== Metabolites of activated mouse splenic CD8+ T cells, HILIC negative ion mode ==

Naive CD8+ T cells were purified from the spleens of male C57BL/6J mice carrying a floxed G6pd allele without Cre, then activated for 24 h with plate-bound anti-CD3, anti-CD28 and IL-2. Polar metabolites were extracted and measured by HILIC LC-MS in negative ion mode. These cells are the wild-type controls for a T cell-specific knockout of glucose-6-phosphate dehydrogenase, the first enzyme of the oxidative pentose phosphate pathway.

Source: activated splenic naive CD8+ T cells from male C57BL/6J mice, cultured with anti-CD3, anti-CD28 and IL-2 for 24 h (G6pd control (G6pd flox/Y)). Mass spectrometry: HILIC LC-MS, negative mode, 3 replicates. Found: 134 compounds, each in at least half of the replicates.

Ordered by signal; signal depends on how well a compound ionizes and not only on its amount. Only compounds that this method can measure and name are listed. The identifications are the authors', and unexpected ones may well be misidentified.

Lactic acid
Glucose
Malic acid
Pyroglutamic acid
Myristic acid
Succinic acid
Methylmalonic acid
Phosphate
Sulfate
Citric acid
Oleic acid
Pyruvic acid
2-Oxoisocaproic acid
4-Acetylbutyric acid
Pantothenic acid
Sorbitol
Fumaric acid
myo-Inositol
2-Oxoglutaric acid
Aspartic acid
Fructose
Proline
UTP
Linoleic acid
4-Hydroxyproline
Allantoin
Propionylglycine
N-Acetylasparagine
cis-Aconitic acid
Valine
Palmitoleic acid
Xanthine
Fructose 1,6-bisphosphate
Serine
UDP-glucose
Glycerophosphoinositol
Carbamoylaspartic acid
Glucose 6-phosphate
ADP
Glutaconic acid
Citraconic acid
N-Acetylaspartic acid
Threonine
Homoserine
Glycine
Malonic acid
Alanine
UDP
Phenol sulfate
N-Acetylalanine
PG 18:1_16:0
Creatinine
Catechol sulfate
4-Pyridoxic acid
O-Succinyl-homoserine
Docosahexaenoic acid
Ascorbic acid
Ribitol
Gadoleic acid
3-Phosphoglyceric acid
Pseudouridine
Hypotaurine
N-Acetylthreonine
LPI 18:0
Glyceric acid
N-Acetylmethionine
Isocaproic acid
Orotic acid
Taurolithocholic acid
3-Hydroxyisobutyric acid
CDP
Sedoheptulose 7-phosphate
LPI 16:0
Glyceraldehyde 3-phosphate
4-Methyleneglutamic acid
FA 24:1
Guaiacol sulfate
Cholesterol sulfate
FA 20:2
GDP
gamma-Linolenic acid
Thymidine
Glycerol 3-phosphate
Cinnamoylglycine
Erucic acid
FA 20:3
Deoxyuridine
2-Hydroxybutyric acid
3-Methylcrotonylglycine
N-Gluconyl ethanolamine
FA 19:1
Ribose 5-phosphate
LPI 18:1
N-Acetylglutamine
Arabinonic acid
2-Hydroxyvaleric acid
PG 18:2_18:2
Indoxyl sulfate
Creatine
Myristoleic acid
Glu-Gly
Glycolic acid
3,4-Dihydroxyhydrocinnamic acid
Aspartyl-glycine
FA 22:5
FA 24:4
Adrenic acid
PG 16:1_16:0
LPS 22:0
6-Phosphogluconic acid
PS 18:0_18:0
Indole-3-carboxylic acid-O-sulfate
N-Formylmethionine
Hydroxyisocaproic acid
Folic acid
Dihydrouridine
Phosphoenolpyruvic acid
FA 24:2
N-Formylaspartic acid
Cyclic ADP-ribose
Cysteine-S-sulfate
Methyl beta-glucuronide
FA 22:3
UDP-glucuronic acid
FA 22:2
Uridine
2-Dehydrogluconic acid
5-Keto-gluconic acid
PG 18:1_18:2
11-HETE
Acetoacetic acid
FA 16:2
PG 20:4_18:1
Uracil

Lactic acid leads the list, followed by glucose and the TCA cycle acids malate, succinate and citrate, in line with the strongly glycolytic metabolism of freshly activated T cells. Some sulfated aromatic compounds such as phenol sulfate and catechol sulfate are typically microbial or host-derived and probably come from the serum in the culture medium.